Title: Glycine max LOC100803701 Large ribosomal subunit protein uL4c [I1KJJ8]

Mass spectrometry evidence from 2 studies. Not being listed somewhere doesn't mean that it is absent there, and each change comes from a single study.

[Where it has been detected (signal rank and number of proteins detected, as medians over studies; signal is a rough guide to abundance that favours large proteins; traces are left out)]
leaf; rank 600 of 7200 (1 study)
tofu; rank 620 of 1300 (1 study)
tempeh (microbial community with Glycine max); rank 670 of 1100 (1 study)